**Cabin1 (Calcineurin-binding protein cabin-1), Mus musculus [G3X8Q1]**

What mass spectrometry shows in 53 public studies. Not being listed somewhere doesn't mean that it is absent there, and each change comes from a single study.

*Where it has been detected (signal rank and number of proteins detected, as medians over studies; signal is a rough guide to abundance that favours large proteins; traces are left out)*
B cells; rank 1800 of 7500 (1 study)
Purkinje cells; rank 1100 of 2600 (1 study)
RAW264.7 cells (Mus musculus with Streptococcus suis); rank 1700 of 2800 (1 study)
testis; rank 3500 of 9600 (2 studies, 3000 to 4000)
posterior presomitic mesoderm; rank 3500 of 7400 (1 study)
anterior presomitic mesoderm; rank 3600 of 7500 (1 study)
bone marrow inflammatory monocytes; rank 3500 of 6700 (1 study)
somites; rank 3700 of 7500 (1 study)
blood progenitor cells; rank 3900 of 8300 (1 study)
Th2 cells; rank 3800 of 7200 (2 studies, 3000 to 4500)
primary neurons; rank 4300 of 9200 (1 study)
microglia; rank 3500 of 5800 (2 studies, 3100 to 3900)
NIH-3T3 cells; rank 3900 of 6800 (1 study)
lymph node T cells; rank 4000 of 7000 (1 study)
CD4+ T cells; rank 4200 of 7100 (4 studies, 3400 to 5200)
CD8+ T cells; rank 4400 of 7200 (2 studies, 4300 to 4500)
MIN6 cells; rank 4800 of 8300 (1 study)
kidney; rank 5400 of 11000 (1 study)
hepatoma cells; rank 4900 of 8600 (1 study)
cortical neurons; rank 4900 of 8600 (1 study)
pluripotent stem cells; rank 4500 of 7000 (1 study)
brain; rank 5400 of 8700 (2 studies, 4800 to 5900)
embryonic fibroblasts; rank 5300 of 8400 (2 studies, 5100 to 5500)
ML-1 cells; rank 4900 of 7000 (1 study)
glomeruli; rank 5800 of 9700 (1 study)
lung; rank 5800 of 9700 (1 study)
cerebral cortex; rank 5700 of 8600 (1 study)
IMG microglial cells; rank 5800 of 8300 (1 study)

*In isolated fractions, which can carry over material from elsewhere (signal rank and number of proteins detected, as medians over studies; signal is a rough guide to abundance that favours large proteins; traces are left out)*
forebrain excitatory neurons, nucleus; rank 430 of 2100 (1 study)
embryonic stem cells, chromatin; rank 2000 of 7900 (1 study)
pluripotent stem cells, chromatin; rank 1700 of 5600 (1 study)

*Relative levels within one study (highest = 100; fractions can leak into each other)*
liver 100, kidney 41, brain 38

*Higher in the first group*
anti-CD40 + IL-4 (40 h) vs naive, in B cells purified from lymph nodes of adult C57BL/6 mice: 2x (n=3)
anti-IgM + IL-4 (40 h) vs naive, in B cells purified from lymph nodes of adult C57BL/6 mice: 1.7x (n=3)
wild-type Citrobacter rodentium infection vs uninfected, in intestinal epithelial cells isolated from the colon of mice: 1.5x (n=2)
tirapazamine-resistant subline (kept in 5 µM tirapazamine) vs parental line, in mouse MH22a hepatoma cells: 1.3x (n=3)

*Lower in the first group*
anti-CD40 (40 h) vs naive, in B cells purified from lymph nodes of adult C57BL/6 mice: 1.7x (n=3)
anti-IgM (40 h) vs naive, in B cells purified from lymph nodes of adult C57BL/6 mice: 2.2x (n=3)
Usp30 knockout vs wild type, IL-2 maintained, in in vitro activated cytotoxic T lymphocytes from mouse, maintained in IL-2: 6.3x (n=4)
serum/LIF steady state vs 2iL ground state, in mouse E14Tg2a embryonic stem cells: 3.1x (n=3)
epiblast-like stem cells (72 h) vs 2iL ground state, in mouse E14Tg2a embryonic stem cells: 2.9x (n=3)
2iL to serum/LIF for 3 days vs 2iL, in mouse E14Tg2a embryonic stem cells: 2.7x (n=3)
2iL to serum/LIF for 7 days vs 2iL, in mouse E14Tg2a embryonic stem cells: 2.2x (n=3)
IL-4 and IL-33 vs untreated, in cultured primary mouse mast cells: 1.5x (n=4)

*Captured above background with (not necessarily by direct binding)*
Ubn1-AVI pull-down vs negative control pull-down, in streptavidin pull-downs from nuclear lysates of mouse TNG-A embryonic stem cells expressing BirA: 130x (n=3)
Ubn2-AVI pull-down vs negative control pull-down, in streptavidin pull-downs from nuclear lysates of mouse TNG-A embryonic stem cells expressing BirA: 30x (n=3)
Zbtb2-FLAG pull-down vs untagged wild-type control pull-down, in anti-FLAG pull-downs from nuclear lysates of mouse E14 embryonic stem cells grown in serum-LIF for 48 h: quantified only in Zbtb2-FLAG (n=3)
biotin-labelled p300 proximity pull-down vs no-biotin control, in streptavidin pull-downs from mouse gastruloids expressing a p300 proximity-labelling fusion: quantified only in Plus biotin (n=3)
anti-PER2 immunoprecipitation vs IgG control, wild-type extract, in immunoprecipitates from liver nuclear extracts of mice: quantified only in PER2 IP wild-type (n=2)
anti-PER2 immunoprecipitation from wild-type vs Per1/2 knockout extract, in immunoprecipitates from liver nuclear extracts of mice: 3.6x (n=2)
BIN1 isoform 1-TurboID vs cytosolic TurboID proximity labeling, in streptavidin pull-downs of TurboID-biotinylated proteins from mouse N2a neuroblastoma cells stably expressing TurboID, labelled with 50 µM biotin for 30 min: 2.3x (n=3)
Zbtb2-AVI pull-down vs no-bait control pull-down, in streptavidin pull-downs from nuclear lysates of mouse TNG-A embryonic stem cells lacking Zbtb2 and Zbtb25, with BirA: quantified only in Zbtb2-AVI (n=3)

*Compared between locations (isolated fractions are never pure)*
liver vs brain, in Mus musculus: 2.6x higher (n=2)

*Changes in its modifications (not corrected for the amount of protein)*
S1439 phosphorylation (G3X8Q1): HBSS starvation (1 h) vs fed DMEM, in ULK1-re-expressing cells, in ULK1/ULK2 double knockout mouse embryonic fibroblasts: 2.5x higher (n=5)
S1439 phosphorylation (UID86868): 0.1 Gy X-rays vs unirradiated, 24 h after irradiation, in mouse IB10 embryonic stem cells: 2.3x higher (n=6)
S1442 phosphorylation (UID86869): 0.1 Gy X-rays vs unirradiated, 24 h after irradiation, in mouse IB10 embryonic stem cells: 2.3x higher (n=6)
S1702 phosphorylation (G3X8Q1): dexamethasone vs untreated, both insulin-stimulated, in mouse 3T3-L1 adipocytes differentiated in culture: 1.5x lower (n=4)
S1702 phosphorylation (G3X8Q1): TNF vs untreated, both insulin-stimulated, in mouse 3T3-L1 adipocytes differentiated in culture: 1.7x higher (n=4)
S1702 phosphorylation (G3X8Q1): EPO vs untreated, wild-type JAK2, in mouse Ba/F3 pro-B cells expressing JAK2: quantified only in WT untreated (n=4)
S1752 phosphorylation (G3X8Q1): ruxolitinib and EPO vs EPO alone, wild-type JAK2, in mouse Ba/F3 pro-B cells expressing JAK2: 1.9x lower (n=4)
S20 phosphorylation (G3X8Q1): HBSS starvation (1 h) vs fed DMEM, in ULK1-re-expressing cells, in ULK1/ULK2 double knockout mouse embryonic fibroblasts: 2.1x higher (n=5)
S2111 phosphorylation (G3X8Q1): EPO vs untreated, wild-type JAK2, in mouse Ba/F3 pro-B cells expressing JAK2: 1.5x lower (n=4)
S2126 phosphorylation (G3X8Q1): insulin (100 nM, 10 min) vs no insulin, in control cells, in mouse 3T3-L1 adipocytes differentiated in culture: 4.6x higher (n=6)
S2126 phosphorylation (G3X8Q1): insulin (100 nM, 10 min) vs no insulin, in TNF-treated cells, in mouse 3T3-L1 adipocytes differentiated in culture: 6.8x higher (n=4)
S2126 phosphorylation (G3X8Q1): insulin (100 nM, 10 min) vs no insulin, in MPQ-treated cells, in mouse 3T3-L1 adipocytes differentiated in culture: 3.4x higher (n=4)
S2126 phosphorylation (G3X8Q1): chronic insulin vs untreated, both insulin-stimulated, in mouse 3T3-L1 adipocytes differentiated in culture: 3.2x lower (n=4); this study has 2 more such comparisons
S2126 phosphorylation (G3X8Q1): 4OHT induction of cRAF-ErT2 (2 h) vs non-induced, both with DMSO, in Erk1-knockout, Erk2-null mouse embryonic stem cells expressing analogue-sensitive Erk2 Q103A and inducible cRAF-ErT2: 2.4x higher (n=3)
S449 phosphorylation (G3X8Q1): JAK2 V617F vs wild-type JAK2, both untreated, in mouse Ba/F3 pro-B cells expressing JAK2: quantified only in WT untreated (n=4)
T2116 phosphorylation (G3X8Q1): insulin (100 nM, 10 min) vs no insulin, in MPQ-treated cells, in mouse 3T3-L1 adipocytes differentiated in culture: 8.8x lower (n=4)
T2118 phosphorylation (G3X8Q1): TNF vs untreated, both unstimulated, in mouse 3T3-L1 adipocytes differentiated in culture: 3.2x higher (n=4)
T2118 phosphorylation (G3X8Q1): 72 h of epiblast-like cell induction vs untreated, in mouse embryonic stem cells (E14TG2a) differentiated towards epiblast-like cells: 6x lower (n=4)
T2118 phosphorylation (G3X8Q1): 4OHT induction of cRAF-ErT2 (2 h) vs non-induced, both with DMSO, in Erk1-knockout, Erk2-null mouse embryonic stem cells expressing analogue-sensitive Erk2 Q103A and inducible cRAF-ErT2: 2.5x higher (n=3)
T2118 phosphorylation (G3X8Q1): 1-NM-PP1 vs DMSO pretreatment, both with 4OHT induction, in Erk1-knockout, Erk2-null mouse embryonic stem cells expressing analogue-sensitive Erk2 Q103A and inducible cRAF-ErT2: 1.9x lower (n=3)
T2121 phosphorylation (G3X8Q1): insulin (100 nM, 10 min) vs no insulin, in control cells, in mouse 3T3-L1 adipocytes differentiated in culture: 4.2x higher (n=6)
T2121 phosphorylation (G3X8Q1): insulin (100 nM, 10 min) vs no insulin, in dexamethasone-treated cells, in mouse 3T3-L1 adipocytes differentiated in culture: 3x higher (n=4)
T2121 phosphorylation (G3X8Q1): insulin (100 nM, 10 min) vs no insulin, in MPQ-treated cells, in mouse 3T3-L1 adipocytes differentiated in culture: 8.8x higher (n=4)
T2121 phosphorylation (G3X8Q1): chronic insulin vs untreated, both insulin-stimulated, in mouse 3T3-L1 adipocytes differentiated in culture: 6.2x lower (n=4)
T2121 phosphorylation (G3X8Q1): quizartinib (1.5 h) vs untreated, in mouse Ba/F3 cells expressing FLT3-ITD with the insertion in the tyrosine kinase domain: 2.2x lower (n=4)
T2121 phosphorylation (UID131133): 1 Gy X-rays vs unirradiated, 4 h after irradiation, in Xrcc5 (Ku80) knockout cells, in Xrcc5 (Ku80) knockout mouse IB10 embryonic stem cells: 2.9x higher (n=4)
T2123 phosphorylation (G3X8Q1): 72 h of epiblast-like cell induction vs untreated, in mouse embryonic stem cells (E14TG2a) differentiated towards epiblast-like cells: 5.6x lower (n=4)
T2123 phosphorylation (UID131134): 1 Gy X-rays vs unirradiated, 4 h after irradiation, in mouse IB10 embryonic stem cells: 1.5x higher (n=6)